Arabidopsis thaliana At5g12120 – (thale cress) hypothetical protein

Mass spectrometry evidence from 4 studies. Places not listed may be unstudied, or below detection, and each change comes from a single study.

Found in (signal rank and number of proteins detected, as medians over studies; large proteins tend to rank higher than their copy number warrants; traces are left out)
• cell suspension culture [no. 1700 of 4800 (1 study)]
• seedling [no. 2900 of 5800 (1 study)]

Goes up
• Arabidopsis thaliana plants; nitrogen starvation vs control with nitrogen, in atg8 nine-gene mutant: 2.9x (n=4)

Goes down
• Arabidopsis thaliana Col-0 plants; carbon starvation vs control with carbon: quantified only in control (n=4)
• Arabidopsis thaliana plants; carbon starvation vs control with carbon, in atg5 knockout: quantified only in atg5 control (n=4)
• Arabidopsis thaliana plants; carbon starvation vs control with carbon, in atg7 knockout: quantified only in atg7 control (n=4)

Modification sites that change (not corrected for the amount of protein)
• K196 ubiquitination (K-ε-GG) (AT5G12120): 10-day-old Arabidopsis thaliana seedlings; dexamethasone (10 µM, 6 h, VND7 induction) vs mock, in VND7-VP16-GR line: 1.8x higher (n=4)